# Plasmodium falciparum PF3D7_0930800, Uncharacterized protein [C0H577]

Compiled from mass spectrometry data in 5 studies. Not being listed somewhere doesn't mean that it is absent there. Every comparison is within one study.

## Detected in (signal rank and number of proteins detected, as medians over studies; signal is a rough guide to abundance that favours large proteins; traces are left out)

• cultured cells (Plasmodium falciparum with Homo sapiens) | no. 1100 of 2500 (1 study)
• gametocytes | no. 1900 of 4300 (1 study)
• cultured cells | no. 2000 of 3800 (2 studies, 1800 to 2300)
• asexual blood stage (Plasmodium falciparum with Homo sapiens) | no. 2600 of 5900 (1 study)

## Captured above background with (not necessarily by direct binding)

• streptavidin pull-downs from Plasmodium falciparum PfPhIL1-BirA-GFP blood-stage parasites vs streptavidin pull-downs from Plasmodium falciparum 3D7 blood-stage parasites; PhIL1-BirA-GFP with biotin vs wild-type 3D7 with biotin: 3.9-fold (n=2)